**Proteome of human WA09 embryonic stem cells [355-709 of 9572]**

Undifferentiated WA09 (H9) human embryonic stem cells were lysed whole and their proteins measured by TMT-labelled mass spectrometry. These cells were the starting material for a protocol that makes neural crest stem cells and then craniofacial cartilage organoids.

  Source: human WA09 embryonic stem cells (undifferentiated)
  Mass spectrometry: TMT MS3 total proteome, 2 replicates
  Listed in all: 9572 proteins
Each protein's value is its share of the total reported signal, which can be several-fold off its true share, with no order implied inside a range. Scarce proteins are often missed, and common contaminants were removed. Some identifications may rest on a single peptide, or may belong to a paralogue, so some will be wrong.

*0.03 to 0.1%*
  ABCE1, ATP-binding cassette sub-family E member 1
  ABCF1, ATP-binding cassette sub-family F member 1
  ACO2, Aconitate hydratase, mitochondrial
  ACTG1, Actin, cytoplasmic 2
  ACTN1, Alpha-actinin-1
  ADH5, Alcohol dehydrogenase class-3
  ADNP, Activity-dependent neuroprotector homeobox protein
  AFDN, Afadin
  AFG3L2, Mitochondrial inner membrane m-AAA protease component AFG3L2
  AIFM1, Apoptosis-inducing factor 1, mitochondrial
  ALDH7A1, Alpha-aminoadipic semialdehyde dehydrogenase
  ANP32A, Acidic leucine-rich nuclear phosphoprotein 32 family member A
  AP2A1, AP-2 complex subunit alpha-1
  AP3B1, AP-3 complex subunit beta-1
  AP3D1, AP-3 complex subunit delta-1
  APEH, Acylamino-acid-releasing enzyme
  API5, Apoptosis inhibitor 5
  AQR, RNA helicase aquarius
  ARCN1, Coatomer subunit delta
  ARID1A, AT-rich interactive domain-containing protein 1A
  ATP1A3, Sodium/potassium-transporting ATPase subunit alpha-3
  ATP2A2, Sarcoplasmic/endoplasmic reticulum calcium ATPase 2
  ATP5F1B, ATP synthase F(1) complex subunit beta, mitochondrial
  ATXN2L, Ataxin-2-like protein
  BCAT1, Branched-chain-amino-acid aminotransferase, cytosolic
  BLMH, Bleomycin hydrolase
  BOD1L1, Biorientation of chromosomes in cell division protein 1-like 1
  BRD4, Bromodomain-containing protein 4
  BSG, Basigin
  BZW2, eIF5-mimic protein 1
  CALD1, Caldesmon
  CANX, Calnexin
  CARM1, Histone-arginine methyltransferase CARM1
  CARS1, Cysteine--tRNA ligase, cytoplasmic
  CBS, Cystathionine beta-synthase
  CBX3, Chromobox protein homolog 3
  CBX5, Chromobox protein homolog 5
  CCT4, T-complex protein 1 subunit delta
  CDC37, Hsp90 co-chaperone Cdc37
  CDK11B, Cyclin-dependent kinase 11B
  CEBPZ, CCAAT/enhancer-binding protein zeta
  CFL2, Cofilin-2
  CHD1, Chromodomain-helicase-DNA-binding protein 1
  CHD7, Chromodomain-helicase-DNA-binding protein 7
  CHORDC1, Cysteine and histidine-rich domain-containing protein 1
  CLASP1, CLIP-associating protein 1
  CLIC4, Chloride intracellular channel protein 4
  CLINT1, Clathrin interactor 1
  CNDP2, Cytosolic non-specific dipeptidase
  CNN2, Calponin-2
  CNN3, Calponin-3
  COPA, Coatomer subunit alpha
  COPB1, Coatomer subunit beta
  COPB2, Coatomer subunit beta'
  COPS2, COP9 signalosome complex subunit 2
  COPS4, COP9 signalosome complex subunit 4
  CORO1C, Coronin-1C
  CRABP1, Cellular retinoic acid-binding protein 1
  CRMP1, Dihydropyrimidinase-related protein 1
  CTCF, Transcriptional repressor CTCF
  CTPS1, CTP synthase 1
  CTSC, Dipeptidyl peptidase 1
  CUL1, Cullin-1
  CUL3, Cullin-3
  CUL4A, Cullin-4A
  CUL4B, Cullin-4B
  DCTN2, Dynactin subunit 2
  DDX18, ATP-dependent RNA helicase DDX18
  DDX23, Probable ATP-dependent RNA helicase DDX23
  DDX42, ATP-dependent RNA helicase DDX42
  DEK, Protein DEK
  DHX36, ATP-dependent DNA/RNA helicase DHX36
  DIAPH1, Protein diaphanous homolog 1
  DNAJA2, DnaJ homolog subfamily A member 2
  DNAJC7, DnaJ homolog subfamily C member 7
  DNAJC8, DnaJ homolog subfamily C member 8
  DOCK7, Dedicator of cytokinesis protein 7
  DPP3, Dipeptidyl peptidase 3
  DYNC1LI1, Cytoplasmic dynein 1 light intermediate chain 1
  ECHS1, Enoyl-CoA hydratase, mitochondrial
  ECPAS, Proteasome adapter and scaffold protein ECM29
  EEA1, Early endosome antigen 1
  EEF1B2, Elongation factor 1-beta
  EFTUD2, 116 kDa U5 small nuclear ribonucleoprotein component
  EIF2S1, Eukaryotic translation initiation factor 2 subunit 1
  EIF2S2, Eukaryotic translation initiation factor 2 subunit 2
  EIF2S3, Eukaryotic translation initiation factor 2 subunit 3
  EIF3B, Eukaryotic translation initiation factor 3 subunit B
  EIF3E, Eukaryotic translation initiation factor 3 subunit E
  EIF3J, Eukaryotic translation initiation factor 3 subunit J
  EIF4A1, Eukaryotic initiation factor 4A-I
  EIF4A2, Eukaryotic initiation factor 4A-II
  EIF4H, Eukaryotic translation initiation factor 4H
  EIF5, Eukaryotic translation initiation factor 5
  ELAVL1, ELAV-like protein 1
  EML4, Echinoderm microtubule-associated protein-like 4
  ENAH, Protein enabled homolog
  ENO3, Beta-enolase
  EPB41, Protein 4.1
  ERP29, Endoplasmic reticulum resident protein 29
  EXOSC10, Exosome complex component 10
  FARSB, Phenylalanine--tRNA ligase beta subunit
  FERMT2, Fermitin family homolog 2
  FH, Fumarate hydratase, mitochondrial
  FTSJ3, pre-rRNA 2'-O-ribose RNA methyltransferase FTSJ3
  FUS, RNA-binding protein FUS
  FXR1, RNA-binding protein FXR1
  G3BP1, Ras GTPase-activating protein-binding protein 1
  GANAB, Neutral alpha-glucosidase AB
  GARS1, Glycine--tRNA ligase
  GATAD2A, Transcriptional repressor p66-alpha
  GEMIN5, Gem-associated protein 5
  GFPT1, Glutamine--fructose-6-phosphate aminotransferase [isomerizing] 1
  GIGYF2, GRB10-interacting GYF protein 2
  GLDC, Glycine dehydrogenase (decarboxylating), mitochondrial
  GLG1, Golgi apparatus protein 1
  GLRX3, Glutaredoxin-3
  GNAI2, Guanine nucleotide-binding protein G(i) subunit alpha-2
  GNL2, Nucleolar GTP-binding protein 2
  GNPDA1, Glucosamine-6-phosphate deaminase 1
  GOLGB1, Golgin subfamily B member 1
  GOT2, Aspartate aminotransferase, mitochondrial
  GTF3C1, General transcription factor 3C polypeptide 1
  GTPBP4, GTP-binding protein 4
  H1-2, Histone H1.2
  H2AC7, Histone H2A type 1-D
  HDGFL2, Hepatoma-derived growth factor-related protein 2
  HIP1, Huntingtin-interacting protein 1
  HK1, Hexokinase-1
  HK2, Hexokinase-2
  HMGB2, High mobility group protein B2
  HMGCS1, Hydroxymethylglutaryl-CoA synthase, cytoplasmic
  HNRNPA0, Heterogeneous nuclear ribonucleoprotein A0
  HNRNPA2B1, Heterogeneous nuclear ribonucleoproteins A2/B1
  HNRNPDL, Heterogeneous nuclear ribonucleoprotein D-like
  HNRNPL, Heterogeneous nuclear ribonucleoprotein L
  HNRNPUL2, Heterogeneous nuclear ribonucleoprotein U-like protein 2
  HSPA1B, Heat shock 70 kDa protein 1B
  HYOU1, Hypoxia up-regulated protein 1
  IARS1, Isoleucine--tRNA ligase, cytoplasmic
  IGF2BP2, Insulin-like growth factor 2 mRNA-binding protein 2
  IK, Protein Red
  ILF2, Interleukin enhancer-binding factor 2
  IMMT, MICOS complex subunit MIC60
  ISYNA1, Inositol-3-phosphate synthase 1
  ITGA6, Integrin alpha-6
  JPT2, Jupiter microtubule associated homolog 2
  KARS1, Lysine--tRNA ligase
  KDM1A, Lysine-specific histone demethylase 1A
  KIF11, Kinesin-like protein KIF11
  KPNA3, Importin subunit alpha-4
  KPNB1, Importin subunit beta-1
  KRT18, Keratin, type I cytoskeletal 18
  LIG1, DNA ligase 1
  LLGL1, Lethal(2) giant larvae protein homolog 1
  LRBA, Lipopolysaccharide-responsive and beige-like anchor protein
  LRP1, Prolow-density lipoprotein receptor-related protein 1
  LRRC47, Leucine-rich repeat-containing protein 47
  LSM2, U6 snRNA-associated Sm-like protein LSm2
  LUC7L3, Luc7-like protein 3
  LYAR, Cell growth-regulating nucleolar protein
  MACROH2A1, Core histone macro-H2A.1
  MARS1, Methionine--tRNA ligase, cytoplasmic
  MDC1, Mediator of DNA damage checkpoint protein 1
  MDH2, Malate dehydrogenase, mitochondrial
  METAP2, Methionine aminopeptidase 2
  MIA3, Transport and Golgi organization protein 1 homolog
  MSH2, DNA mismatch repair protein Msh2
  MSN, Moesin
  MTA2, Metastasis-associated protein MTA2
  MTHFD1L, Monofunctional C1-tetrahydrofolate synthase, mitochondrial
  MTREX, Exosome RNA helicase MTR4
  NACC1, Nucleus accumbens-associated protein 1
  NAMPT, Nicotinamide phosphoribosyltransferase
  NARS1, Asparagine--tRNA ligase, cytoplasmic
  NAT10, RNA cytidine acetyltransferase
  NCAPD2, Condensin complex subunit 1
  NCKAP1, Nck-associated protein 1
  NEK9, Serine/threonine-protein kinase Nek9
  NIFK, MKI67 FHA domain-interacting nucleolar phosphoprotein
  NME2, Nucleoside diphosphate kinase B
  NOP2, 28S rRNA (cytosine(4447)-C(5))-methyltransferase
  NOP56, Nucleolar protein 56
  NOP58, Nucleolar protein 58
  NUDT5, ADP-sugar pyrophosphatase
  NUP153, Nuclear pore complex protein Nup153
  NUP155, Nuclear pore complex protein Nup155
  NUP214, Nuclear pore complex protein Nup214
  NUP54, Nucleoporin p54
  NUP98, Nuclear pore complex protein Nup98-Nup96
  OGA, Protein O-GlcNAcase
  OLA1, Obg-like ATPase 1
  OPA1, Dynamin-like GTPase OPA1, mitochondrial
  PARK7, Parkinson disease protein 7
  PBRM1, Protein polybromo-1
  PDAP1, 28 kDa heat- and acid-stable phosphoprotein
  PDS5A, Sister chromatid cohesion protein PDS5 homolog A
  PEBP1, Phosphatidylethanolamine-binding protein 1
  PFN1, Profilin-1
  PHF3, PHD finger protein 3
  PIK3C2A, Phosphatidylinositol 4-phosphate 3-kinase C2 domain-containing subunit alpha
  PKM, Pyruvate kinase PKM
  PLAA, Phospholipase A-2-activating protein
  PLCG1, 1-phosphatidylinositol 4,5-bisphosphate phosphodiesterase gamma-1
  PLIN3, Perilipin-3
  POGZ, Pogo transposable element with ZNF domain
  POLA1, DNA polymerase alpha catalytic subunit
  POLDIP3, Polymerase delta-interacting protein 3
  POLR2B, DNA-directed RNA polymerase II subunit RPB2
  PPA2, Inorganic pyrophosphatase 2, mitochondrial
  PPIB, Peptidyl-prolyl cis-trans isomerase B
  PPM1G, Protein phosphatase 1G
  PPP1CC, Serine/threonine-protein phosphatase PP1-gamma catalytic subunit
  PPP1R12A, Protein phosphatase 1 regulatory subunit 12A
  PPP2R1A, Serine/threonine-protein phosphatase 2A 65 kDa regulatory subunit A alpha isoform
  PRDX3, Thioredoxin-dependent peroxide reductase, mitochondrial
  PRDX4, Peroxiredoxin-4
  PREP, Prolyl endopeptidase
  PRKCSH, Glucosidase 2 subunit beta
  PRPF40A, Pre-mRNA-processing factor 40 homolog A
  PRPF6, Pre-mRNA-processing factor 6
  PRRC2A, Protein PRRC2A
  PSAP, Prosaposin
  PSMA3, Proteasome subunit alpha type-3
  PSMA4, Proteasome subunit alpha type-4
  PSMA5, Proteasome subunit alpha type-5
  PSMA6, Proteasome subunit alpha type-6
  PSMA7, Proteasome subunit alpha type-7
  PSMB5, Proteasome subunit beta type-5
  PSMC2, 26S proteasome regulatory subunit 7
  PSMD1, 26S proteasome non-ATPase regulatory subunit 1
  PSMD12, 26S proteasome non-ATPase regulatory subunit 12
  PSMD13, 26S proteasome non-ATPase regulatory subunit 13
  PSMD14, 26S proteasome non-ATPase regulatory subunit 14
  PSME3, Proteasome activator complex subunit 3
  PTMA, Prothymosin alpha
  PUF60, Poly(U)-binding-splicing factor PUF60
  PYGL, Glycogen phosphorylase, liver form
  QARS1, Glutamine--tRNA ligase
  QPRT, Nicotinate-nucleotide pyrophosphorylase [carboxylating]
  RAB11B, Ras-related protein Rab-11B
  RAB3GAP2, Rab3 GTPase-activating protein non-catalytic subunit
  RAD50, DNA repair protein RAD50
  RAI14, Ankycorbin
  RALY, RNA-binding protein Raly
  RAN, GTP-binding nuclear protein Ran
  RANBP1, Ran-specific GTPase-activating protein
  RARS1, Arginine--tRNA ligase, cytoplasmic
  RBBP6, E3 ubiquitin-protein ligase RBBP6
  RBBP7, Histone-binding protein RBBP7
  RBM10, RNA-binding protein 10
  RBM12, RNA-binding protein 12
  RBM26, RNA-binding protein 26
  RBM28, RNA-binding protein 28
  RBM39, RNA-binding protein 39
  RCN1, Reticulocalbin-1
  RCN2, Reticulocalbin-2
  RFC1, Replication factor C subunit 1
  RFC4, Replication factor C subunit 4
  RO60, RNA-binding protein RO60
  RPL21, Large ribosomal subunit protein eL21
  RPL27A, Large ribosomal subunit protein uL15
  RPL29, Large ribosomal subunit protein eL29
  RPL36A, Large ribosomal subunit protein eL42
  RPL8, Large ribosomal subunit protein uL2
  RPL9, Large ribosomal subunit protein uL6
  RPN1, Dolichyl-diphosphooligosaccharide--protein glycosyltransferase subunit 1
  RPS11, Small ribosomal subunit protein uS17
  RPS13, Small ribosomal subunit protein uS15
  RPS17, Small ribosomal subunit protein eS17
  RPS18, Small ribosomal subunit protein uS13
  RPS19, Small ribosomal subunit protein eS19
  RPS21, Small ribosomal subunit protein eS21
  RPS23, Small ribosomal subunit protein uS12
  RPS24, Small ribosomal subunit protein eS24
  RPS25, Small ribosomal subunit protein eS25
  RPS5, Small ribosomal subunit protein uS7
  RPS6, Small ribosomal subunit protein eS6
  RPS7, Small ribosomal subunit protein eS7
  RPSA, Small ribosomal subunit protein uS2
  RRM1, Ribonucleoside-diphosphate reductase large subunit
  RRP12, RRP12-like protein
  RSF1, Remodeling and spacing factor 1
  RSL1D1, Ribosomal L1 domain-containing protein 1
  RUVBL1, RuvB-like 1
  SAFB, Scaffold attachment factor B1
  SARNP, SAP domain-containing ribonucleoprotein
  SEC31A, Protein transport protein Sec31A
  SEPTIN2, Septin-2
  SEPTIN9, Septin-9
  SF3A1, Splicing factor 3A subunit 1
  SF3A3, Splicing factor 3A subunit 3
  SHMT2, Serine hydroxymethyltransferase, mitochondrial
  SIN3A, Paired amphipathic helix protein Sin3a
  SLC16A1, Monocarboxylate transporter 1
  SLK, STE20-like serine/threonine-protein kinase
  SMARCC2, SWI/SNF complex subunit SMARCC2
  SMS, Spermine synthase
  SND1, Staphylococcal nuclease domain-containing protein 1
  SNRPA, U1 small nuclear ribonucleoprotein A
  SNRPD2, Small nuclear ribonucleoprotein Sm D2
  SNW1, SNW domain-containing protein 1
  SON, Protein SON
  SRP14, Signal recognition particle 14 kDa protein
  SRP68, Signal recognition particle subunit SRP68
  SRP72, Signal recognition particle subunit SRP72
  SRP9, Signal recognition particle 9 kDa protein
  SRRT, Serrate RNA effector molecule homolog
  SRSF1, Serine/arginine-rich splicing factor 1
  SRSF11, Serine/arginine-rich splicing factor 11
  SRSF4, Serine/arginine-rich splicing factor 4
  STRBP, Spermatid perinuclear RNA-binding protein
  SUGT1, Protein SGT1 homolog
  SUPT6H, Transcription elongation factor SPT6
  SYAP1, Synapse-associated protein 1
  SYMPK, Symplekin
  TACC3, Transforming acidic coiled-coil-containing protein 3
  TBCA, Tubulin-specific chaperone A
  TFAM, Transcription factor A, mitochondrial
  THOC2, THO complex subunit 2
  THOC3, THO complex subunit 3
  TIMM44, Mitochondrial import inner membrane translocase subunit TIM44
  TJP2, Tight junction protein 2
  TNKS1BP1, 182 kDa tankyrase-1-binding protein
  TNPO1, Transportin-1
  TOMM70, Mitochondrial import receptor subunit TOM70
  TPI1, Triosephosphate isomerase
  TPM3, Tropomyosin alpha-3 chain
  TPP2, Tripeptidyl-peptidase 2
  TPT1, Translationally-controlled tumor protein
  TPX2, Targeting protein for Xklp2
  TSR1, Pre-rRNA-processing protein TSR1 homolog
  TUFM, Elongation factor Tu, mitochondrial
  UBA6, Ubiquitin-like modifier-activating enzyme 6
  UBAP2L, Ubiquitin-associated protein 2-like
  UBE2O, (E3-independent) E2 ubiquitin-conjugating enzyme
  UBR5, E3 ubiquitin-protein ligase UBR5
  UGDH, UDP-glucose 6-dehydrogenase
  UGGT1, UDP-glucose:glycoprotein glucosyltransferase 1
  UPF1, Regulator of nonsense transcripts 1
  USO1, General vesicular transport factor p115
  USP10, Ubiquitin carboxyl-terminal hydrolase 10
  USP11, Ubiquitin carboxyl-terminal hydrolase 11
  USP9X, Ubiquitin carboxyl-terminal hydrolase 9X
  UTP20, Small subunit processome component 20 homolog
  VARS1, Valine--tRNA ligase
  WARS1, Tryptophan--tRNA ligase, cytoplasmic
  WDR43, WD repeat-containing protein 43
  XRN2, 5'-3' exoribonuclease 2
  YBX3, Y-box-binding protein 3
  YLPM1, YLP motif-containing protein 1
  YWHAB, 14-3-3 protein beta/alpha
  ZC3H15, Zinc finger CCCH domain-containing protein 15
  ZMYND8, MYND-type zinc finger-containing chromatin reader ZMYND8
  ZNF462, Zinc finger protein 462